== Small molecules identified in raw veal (Bos taurus) ==

Raw veal, the skeletal muscle of young cattle, was extracted and profiled by untargeted liquid chromatography with tandem mass spectrometry. Compounds were named by matching fragmentation spectra to public spectral libraries, as part of a food survey.

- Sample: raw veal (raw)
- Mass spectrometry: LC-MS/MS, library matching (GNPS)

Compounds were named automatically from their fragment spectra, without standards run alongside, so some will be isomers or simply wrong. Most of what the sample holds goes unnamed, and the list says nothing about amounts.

- Carnosine
- Creatine
- Phenylalanine
- Tryptophan
- Valylproline

Creatine and carnosine are both abundant in skeletal muscle, where creatine supports energy buffering via phosphocreatine and carnosine buffers acid. Valylproline is likely a product of protein breakdown.